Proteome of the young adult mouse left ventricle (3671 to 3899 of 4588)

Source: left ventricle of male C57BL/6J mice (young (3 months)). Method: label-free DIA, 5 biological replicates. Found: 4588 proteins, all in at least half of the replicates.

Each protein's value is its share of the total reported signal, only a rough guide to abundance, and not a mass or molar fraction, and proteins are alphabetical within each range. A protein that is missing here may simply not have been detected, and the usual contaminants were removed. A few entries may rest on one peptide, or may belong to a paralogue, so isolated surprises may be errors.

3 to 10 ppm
(Lyso)-N-acylphosphatidylethanolamine lipase (Abhd4) [Q8VD66]; Arf-GAP with coiled-coil, ANK repeat and PH domain-containing protein 2 (Acap2) [Q6ZQK5]; Acyl-CoA-binding domain-containing protein 6 (Acbd6) [Q9D061]; Adenylosuccinate synthetase isozyme 2 (Adss2) [P46664]; Allograft inflammatory factor 1 (Aif1) [O70200]; Alpha-1,3/1,6-mannosyltransferase ALG2 (Alg2) [Q9DBE8]; Alpha-protein kinase 2 (Alpk2) [Q91ZB0]; tRNA endonuclease ANKZF1 (Ankzf1) [Q80UU1]; Amyloid beta precursor protein binding family B member 2 (Apbb2) [Q9DBR4]; Apolipoprotein B-100 (Apob) [E9Q414].
Rho GTPase-activating protein 27 (Arhgap27) [A2AB59]; BRISC and BRCA1-A complex member 1 (Babam1) [Q3UI43]; Pre-mRNA-splicing factor SPF27 (Bcas2) [Q9D287]; Cholinesterase (Bche) [Q03311]; Bcl-2-like protein 1 (Bcl2l1) [Q64373]; BCL2/adenovirus E1B 19 kDa protein-interacting protein 3 (Bnip3) [O55003]; Carbonic anhydrase-related protein (Ca8) [P28651]; Calcium-binding protein 39-like (Cab39l) [Q9DB16]; Caspase-9 (Casp9) [Q8C3Q9]; Coiled-coil domain-containing protein 9 (Ccdc9) [Q8VC31].
CD59A glycoprotein (Cd59a) [O55186]; Cdc42 effector protein 1 (Cdc42ep1) [Q91W92]; Cardiac-enriched FHL2-interacting protein (CEFIP) [D3Z1D3]; Craniofacial development protein 1 (Cfdp1) [O88271]; Chitinase domain-containing protein 1 (Chid1) [Q922Q9]; Rab proteins geranylgeranyltransferase component A 1 (Chm) [Q9QXG2]; Protein cornichon homolog 4 (Cnih4) [Q9CX13]; CCR4-NOT transcription complex subunit 7 (Cnot7) [Q60809]; Carboxypeptidase B2 (Cpb2) [Q9JHH6]; Carboxypeptidase M (Cpm) [Q80V42].
Cleavage and polyadenylation specificity factor subunit 2 (Cpsf2) [O35218]; Death domain-containing protein CRADD (Cradd) [O88843]; Cullin-4B (Cul4b) [A2A432]; Dolichyl-diphosphooligosaccharide--protein glycosyltransferase subunit DAD1 (Dad1) [P61804]; DDB1- and CUL4-associated factor 8 (Dcaf8) [Q8N7N5]; ATP-dependent RNA helicase DDX39A (Ddx39a) [Q8VDW0]; DENN domain-containing protein 10 (Dennd10) [Q9D8N2]; Dehydrogenase/reductase SDR family member 13 (Dhrs13) [Q5SS80]; ATP-dependent RNA helicase DHX29 (Dhx29) [Q6PGC1]; Diablo IAP-binding mitochondrial protein (Diablo) [Q9JIQ3].
Death-inducer obliterator 1 (Dido1) [Q8C9B9]; Exosome complex exonuclease RRP44 (Dis3) [Q9CSH3]; Dematin (Dmtn) [Q9WV69]; Protein Dok-7 (Dok7) [Q18PE0]; Dihydropyrimidinase-related protein 4 (Dpysl4) [O35098]; Endonuclease/exonuclease/phosphatase family domain-containing protein 1 (Eepd1) [Q3TGW2]; EARP and GARP complex-interacting protein 1 (Eipr1) [Q8K0G5]; ER membrane protein complex subunit 10 (Emc10) [Q3TAS6]; ER membrane protein complex subunit 9 (Emc9) [Q9DB76]; Exosome complex component MTR3 (Exosc6) [Q8BTW3].
Exosome complex component RRP43 (Exosc8) [Q9D753]; Exosome complex component RRP45 (Exosc9) [Q9JHI7]; Protein phosphatase EYA3 (Eya3) [P97480]; F-box only protein 30 (Fbxo30) [Q8BJL1]; High affinity immunoglobulin epsilon receptor subunit gamma (Fcer1g) [P20491]; Fibroblast growth factor 2 (Fgf2) [P15655]; FHF complex subunit HOOK-interacting protein 1A (Fhip1a) [Q505K2]; Peptidyl-prolyl cis-trans isomerase FKBP10 (Fkbp10) [Q61576]; Peptidyl-prolyl cis-trans isomerase FKBP7 (Fkbp7) [O54998]; Fibromodulin (Fmod) [P50608].
GDP-D-glucose phosphorylase 1 (Gdpgp1) [Q3TLS3]; Glycosylphosphatidylinositol-anchored high density lipoprotein-binding protein 1 (Gpihbp1) [Q9D1N2]; Neuronal membrane glycoprotein M6-a (Gpm6a) [P35802]; GRAM domain-containing protein 4 (Gramd4) [Q8CB44]; Transcription initiation factor IIA subunit 2 (Gtf2a2) [Q80ZM7]; GTP-binding protein 4 (Gtpbp4) [Q99ME9]; Putative GTP-binding protein 6 (Gtpbp6) [Q3U6U5]; Histone deacetylase 1 (Hdac1) [O09106]; Homer protein homolog 3 (Homer3) [Q99JP6]; Heat shock 70 kDa protein 14 (Hspa14) [Q99M31].
Interferon-induced protein with tetratricopeptide repeats 3 (Ifit3) [Q64345]; NF-kappa-B essential modulator (Ikbkg) [O88522]; Pro-interleukin-16 (Il16) [O54824]; Importin-11 (Ipo11) [Q8K2V6]; Interferon regulatory factor 3 (Irf3) [P70671]; Inositol 1,4,5-trisphosphate-gated calcium channel ITPR1 (Itpr1) [P11881]; Kinesin-like protein KIF21A (Kif21a) [Q9QXL2]; Protein KTI12 homolog (Kti12) [Q9D1R2]; La-related protein 7 (Larp7) [Q05CL8]; Ribosomal biogenesis protein LAS1L (Las1l) [A2BE28].
Lysosomal acid lipase/cholesteryl ester hydrolase (Lipa) [Q9Z0M5]; LLGL scribble cell polarity complex component 2 (Llgl2) [Q3TJ91]; Protein LSM14 homolog A (Lsm14a) [Q8K2F8]; Latent-transforming growth factor beta-binding protein 4 (Ltbp4) [Q8K4G1]; Lysophospholipase-like protein 1 (Lyplal1) [Q3UFF7]; Alpha-mannosidase 2 (Man2a1) [P27046]; Serine/threonine-protein kinase MARK1 (Mark1) [Q8VHJ5]; NAD-dependent malic enzyme, mitochondrial (Me2) [Q99KE1]; 12S rRNA N(4)-cytidine methyltransferase METTL15 (Mettl15) [Q9DCL4]; 72 kDa type IV collagenase (Mmp2) [P33434].
MAGUK p55 subfamily member 2 (Mpp2) [Q9WV34]; Myosin phosphatase Rho-interacting protein (Mprip) [P97434]; rRNA methyltransferase 2, mitochondrial (Mrm2) [Q9CPY0]; Magnesium transporter MRS2 homolog, mitochondrial (Mrs2) [Q5NCE8]; Phosphatidylinositol-3,5-bisphosphate 3-phosphatase MTMR2 (Mtmr2) [Q9Z2D1]; Microsomal triglyceride transfer protein large subunit (Mttp) [O08601]; Myc target protein 1 (Myct1) [Q8R411]; Unconventional myosin-VI (Myo6) [Q64331]; N-acetylneuraminate-9-phosphate synthase (Nans) [Q99J77]; Nuclear envelope integral membrane protein 1 (Nemp1) [Q6ZQE4].
NF-kappa-B inhibitor-interacting Ras-like protein 2 (Nkiras2) [Q9CR56]; RNA-binding protein NOB1 (Nob1) [Q8BW10]; Tudor-interacting repair regulator protein (Nudt16l1) [Q8VHN8]; 8-oxo-dGDP phosphatase NUDT18 (Nudt18) [Q3U2V3]; Ig kappa chain V-III region PC 3741/TEPC 111 (P01660); Platelet-activating factor acetylhydrolase IB subunit alpha1 (Pafah1b3) [Q61205]; Poly(rC)-binding protein 4 (Pcbp4) [P57724]; cGMP-dependent 3',5'-cyclic phosphodiesterase (Pde2a) [Q922S4]; All trans-polyprenyl-diphosphate synthase PDSS2 (Pdss2) [Q33DR3]; Proline-, glutamic acid- and leucine-rich protein 1 (Pelp1) [Q9DBD5].
Peroxisome assembly protein 12 (Pex12) [Q8VC48]; Peroxisome biogenesis factor 2 (Pex2) [P55098]; GPI inositol-deacylase (Pgap1) [Q3UUQ7]; D-3-phosphoglycerate dehydrogenase (Phgdh) [Q61753]; Phosphorylase b kinase regulatory subunit alpha, liver isoform (Phka2) [Q8BWJ3]; Phosphorylase b kinase gamma catalytic chain, liver/testis isoform (Phkg2) [Q9DB30]; PIH1 domain-containing protein 1 (Pih1d1) [Q9CQJ2]; Phosphatidylserine decarboxylase proenzyme, mitochondrial (Pisd) [Q8BSF4]; Membrane-associated phosphatidylinositol transfer protein 2 (Pitpnm2) [Q6ZPQ6]; 1-phosphatidylinositol 4,5-bisphosphate phosphodiesterase gamma-2 (Plcg2) [Q8CIH5].
Pleckstrin homology domain-containing family A member 1 (Plekha1) [Q8BUL6]; Plexin-A1 (Plxna1) [P70206]; Probable thioesterase PNKD (Pnkd) [Q69ZP3]; DNA-directed RNA polymerase II subunit RPB11 (Polr2j) [O08740]; Periplakin (Ppl) [Q9R269]; Protein phosphatase 1G (Ppm1g) [Q61074]; 5'-AMP-activated protein kinase subunit gamma-2 (Prkag2) [Q91WG5]; Phosphoribosyl pyrophosphate synthase-associated protein 1 (Prpsap1) [Q9D0M1]; Polypyrimidine tract-binding protein 2 (Ptbp2) [Q91Z31]; PX domain-containing protein kinase-like protein (Pxk) [Q8BX57].
Glycogen phosphorylase, liver form (Pygl) [Q9ET01]; Uncharacterized protein C1orf198 homolog (Q8C3W1); Transcriptional regulator QRICH1 (Qrich1) [Q3UA37]; Ras-related protein Rab-8B (Rab8b) [P61028]; Rab5 GDP/GTP exchange factor (Rabgef1) [Q9JM13]; RalA-binding protein 1 (Ralbp1) [Q62172]; Ral GTPase-activating protein subunit alpha-1 (Ralgapa1) [Q6GYP7]; Ribokinase (Rbks) [Q8R1Q9]; RNA-binding protein 10 (Rbm10) [Q99KG3]; RCC1-like G exchanging factor-like protein (Rcc1l) [Q9CYF5].
Required for excision 1-B domain-containing protein (Rex1bd) [Q9CYZ6]; Ral guanine nucleotide dissociation stimulator-like 2 (Rgl2) [Q61193]; RAD50-interacting protein 1 (Rint1) [Q8BZ36]; E3 ubiquitin-protein ligase RNF31 (Rnf31) [Q924T7]; Protein Smaug homolog 1 (Samd4a) [Q8CBY1]; Specifically androgen-regulated gene protein (Sarg) [Q8BI29]; Myotubularin-related protein 5 (Sbf1) [Q6ZPE2]; Protein SCO2 homolog, mitochondrial (Sco2) [Q8VCL2]; Serine dehydratase-like (Sdsl) [Q8R238]; Alpha-1-antitrypsin 1-5 (Serpina1e) [Q00898].
SEC14 domain and spectrin repeat-containing protein 1 (Sestd1) [Q80UK0]; N-lysine methyltransferase SETD6 (Setd6) [Q9CWY3]; Protein Shroom3 (Shroom3) [Q9QXN0]; Long-chain fatty acid transport protein 4 (Slc27a4) [Q91VE0]; Gamma-synuclein (Sncg) [Q9Z0F7]; Spartin (Spart) [Q8R1X6]; Spastin (Spast) [Q9QYY8]; Serine/arginine repetitive matrix protein 2 (Srrm2) [Q8BTI8]; Serine/arginine-rich splicing factor 5 (Srsf5) [O35326]; Serine/threonine-protein kinase 10 (Stk10) [O55098].
Serine/threonine/tyrosine-interacting-like protein 2 (Styxl2) [Q148W8]; FACT complex subunit SPT16 (Supt16h) [Q920B9]; Synapse-associated protein 1 (Syap1) [Q9D5V6]; Nesprin-2 (Syne2) [Q6ZWQ0]; Tudor and KH domain-containing protein (Tdrkh) [Q80VL1]; Tuftelin-interacting protein 11 (Tfip11) [Q9ERA6]; Thrombomodulin (Thbd) [P15306]; THO complex subunit 6 homolog (Thoc6) [Q5U4D9]; Transmembrane protein 106B (Tmem106b) [Q80X71]; Transmembrane protein 19 (Tmem19) [Q91W52].
Transmembrane protein 192 (Tmem192) [Q9CXT7]; Tumor necrosis factor alpha-induced protein 8 (Tnfaip8) [Q921Z5]; Transformer-2 protein homolog beta (Tra2b) [P62996]; E3 ubiquitin-protein ligase TRIM21 (Trim21) [Q62191]; E3 ubiquitin-protein ligase TRIM47 (Trim47) [Q8C0E3]; tRNA (guanine(27)-N(2))-dimethyltransferase (Trmt1l) [A2RSY6]; Tuberin (Tsc2) [Q61037]; Ubiquitin conjugation factor E4 A (Ube4a) [E9Q735]; UBX domain-containing protein 6 (Ubxn6) [Q99PL6]; Up-regulator of cell proliferation (Urgcp) [Q5NCI0].
Spermatogenesis-defective protein 39 homolog (Vipas39) [Q8BGQ1]; Vacuolar protein sorting-associated protein 41 homolog (Vps41) [Q5KU39]; Vacuolar protein sorting-associated protein 51 homolog (Vps51) [Q3UVL4]; WW domain-binding protein 11 (Wbp11) [Q923D5]; WD repeat and coiled-coil-containing protein (Wdcp) [Q6NV72]; WD repeat domain phosphoinositide-interacting protein 2 (Wipi2) [Q80W47]; Transcriptional repressor protein YY1 (Yy1) [Q00899]; Zinc fingers and homeoboxes protein 2 (Zhx2) [Q8C0C0].

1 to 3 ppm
Golgi resident protein GCP60 (Acbd3) [Q8BMP6]; A-kinase anchor protein 8 (Akap8) [Q9DBR0]; Beta-arrestin-1 (Arrb1) [Q8BWG8]; Arylsulfatase B (Arsb) [P50429]; BolA-like protein 3 (Bola3) [Q8CEI1]; E3 ubiquitin-protein ligase CBL (Cbl) [P22682]; Coiled-coil and C2 domain-containing protein 1B (Cc2d1b) [Q8BRN9]; Coiled-coil domain-containing protein 6 (Ccdc6) [D3YZP9]; Parafibromin (Cdc73) [Q8JZM7]; Centrosomal protein of 170 kDa (Cep170) [Q6A065]; Disabled homolog 2-interacting protein (Dab2ip) [Q3UHC7]; Eukaryotic elongation factor 2 kinase (Eef2k) [O08796]; FERM, ARHGEF and pleckstrin domain-containing protein 1 (Farp1) [F8VPU2]; Cyclin-G-associated kinase (Gak) [Q99KY4]; Glyceraldehyde-3-phosphate dehydrogenase, testis-specific (Gapdhs) [Q64467]; GDP-mannose 4,6 dehydratase (Gmds) [Q8K0C9]; Heterogeneous nuclear ribonucleoprotein A0 (Hnrnpa0) [Q9CX86].
IgE-binding protein (Iap) [P03975]; Vascular endothelial growth factor receptor 2 (Kdr) [P35918]; E3 ubiquitin-protein ligase LRSAM1 (Lrsam1) [Q80ZI6]; Protein LSM14 homolog B (Lsm14b) [Q8CGC4]; Myocyte-specific enhancer factor 2D (Mef2d) [Q63943]; Molybdenum cofactor biosynthesis protein 1 (Mocs1) [Q5RKZ7]; Neurocalcin-delta (Ncald) [Q91X97]; Nuclear cap-binding protein subunit 3 (Ncbp3) [Q8BZR9]; Negative elongation factor B (Nelfb) [Q8C4Y3]; Pantothenate kinase 1 (Pank1) [Q8K4K6]; Serine/threonine-protein phosphatase 2B catalytic subunit gamma isoform (Ppp3cc) [P48455]; Pre-mRNA-splicing factor 38B (Prpf38b) [Q80SY5]; Paxillin (Pxn) [Q8VI36]; E3 ubiquitin-protein ligase RNF181 (Rnf181) [Q9CY62]; Selenoprotein H (Selenoh) [Q3UQA7]; Mitochondrial glutathione transporter SLC25A40 (Slc25a40) [Q8BGP6]; Guanine nucleotide exchange protein SMCR8 (Smcr8) [Q3UMB5].
Sorting nexin-13 (Snx13) [Q6PHS6]; Sphingosine kinase 2 (Sphk2) [Q9JIA7]; Dolichyl-diphosphooligosaccharide--protein glycosyltransferase subunit STT3B (Stt3b) [Q3TDQ1]; Syntaxin-binding protein 5 (Stxbp5) [Q8K400]; Bax inhibitor 1 (Tmbim6) [Q9D2C7]; tRNA-splicing endonuclease subunit Sen34 (Tsen34) [Q8BMZ5]; Serine/threonine-protein kinase WNK2 (Wnk2) [Q3UH66].